== rtn4.S (Reticulon), Xenopus laevis ==

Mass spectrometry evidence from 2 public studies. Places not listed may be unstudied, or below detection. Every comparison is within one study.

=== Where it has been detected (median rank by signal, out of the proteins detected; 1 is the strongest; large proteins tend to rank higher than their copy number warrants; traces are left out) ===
- oocytes; #1600 of 5100 (1 study)

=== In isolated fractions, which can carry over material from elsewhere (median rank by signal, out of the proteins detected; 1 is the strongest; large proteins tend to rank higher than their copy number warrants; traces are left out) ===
- egg extract, sucrose gradient fraction; #360 of 2000 (1 study)

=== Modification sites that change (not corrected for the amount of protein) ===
- S737 phosphorylation (A0A974CS84): Gwl depletion vs control antibody, at germinal vesicle breakdown, in progesterone-matured Xenopus laevis oocytes injected with HA-TRIM21 mRNA: 7.1x higher (n=5)
- S737 phosphorylation (A0A974CS84): Gwl depletion vs control antibody, 4 h after germinal vesicle breakdown, in progesterone-matured Xenopus laevis oocytes injected with HA-TRIM21 mRNA: 10x higher (n=5)
- S743 phosphorylation (A0A974CS84): Gwl depletion vs control antibody, 4 h after germinal vesicle breakdown, in progesterone-matured Xenopus laevis oocytes injected with HA-TRIM21 mRNA: 5.8x lower (n=5)